## Rattus norvegicus Igf2, Insulin-like growth factor 2

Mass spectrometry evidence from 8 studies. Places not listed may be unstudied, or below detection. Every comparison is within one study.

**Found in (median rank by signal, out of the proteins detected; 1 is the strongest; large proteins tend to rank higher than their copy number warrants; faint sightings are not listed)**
- cerebrospinal fluid	no. 130 of 730 (2 studies, 80 to 180)
- primitive heart tube	no. 1300 of 7100 (1 study)
- INS-1E cells	no. 3300 of 10000 (1 study)
- heart primordium	no. 3400 of 7200 (1 study)

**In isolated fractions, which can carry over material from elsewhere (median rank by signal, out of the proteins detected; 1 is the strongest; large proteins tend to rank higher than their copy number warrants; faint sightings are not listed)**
- L6 myoblasts, membranes	no. 1300 of 6200 (1 study)
- INS-1E cells, membranes	no. 1800 of 9300 (1 study)
- INS-1E cells, nucleus	no. 2100 of 9300 (1 study)

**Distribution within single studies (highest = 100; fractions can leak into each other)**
- tumor cell spheroids 100, angiotumoroids 22, microvascular fragment spheroids 9
- fractions of INS-1E cells: membranes 100, nucleus 99, whole 44, cytoplasm 3

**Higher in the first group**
- MCAO with 7 days reperfusion vs sham [right cerebral cortex of adult rats]: 2.5× (n=4)
- MCAO with 14 days reperfusion vs sham [right cerebral cortex of adult rats]: 4.2× (n=4)

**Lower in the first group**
- angiotumoroid (tumor cells plus microvascular fragments) vs tumor cell spheroid [angiotumoroids of primary rat breast tumor cells co-cultured with adipose-derived microvascular fragments in low-attachment culture vs spheroids of primary rat breast tumor cells grown in low-attachment culture]: 4.5× (n=4)
- thapsigargin 200 nM (16 h) vs untreated [rat INS-1E insulinoma cells]: 1.5× (n=2)
- thapsigargin 200 nM (24 h) vs untreated [rat INS-1E insulinoma cells]: 1.5× (n=2)
- 7-day myotubes vs undifferentiated myoblasts [membrane-enriched fraction of rat L6 myoblast cell line differentiated into myotubes]: 1.5× (n=3)

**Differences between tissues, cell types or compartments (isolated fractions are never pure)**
- cytoplasm vs total lysate [Rattus norvegicus INS-1E cells]: 19× lower (n=3)
- membrane fraction vs total lysate [Rattus norvegicus INS-1E cells]: 1.8× higher (n=3)
- nucleus vs total lysate [Rattus norvegicus INS-1E cells]: 2.1× higher (n=3)